# PA14_06980 Putative dehydrogenase in Pseudomonas aeruginosa

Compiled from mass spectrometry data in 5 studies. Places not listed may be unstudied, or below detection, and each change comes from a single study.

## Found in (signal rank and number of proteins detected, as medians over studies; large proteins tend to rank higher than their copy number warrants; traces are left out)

- pellicle biofilm  rank 940 of 1800 (1 study)
- cultured cells  rank 1600 of 2700 (3 studies, 1300 to 2300)

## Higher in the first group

- 6 h vs 1 h of growth [Pseudomonas aeruginosa PA14 liquid cultures]: 1.9x (n=4)
- 10 h vs 1 h of growth [Pseudomonas aeruginosa PA14 liquid cultures]: 1.8x (n=4)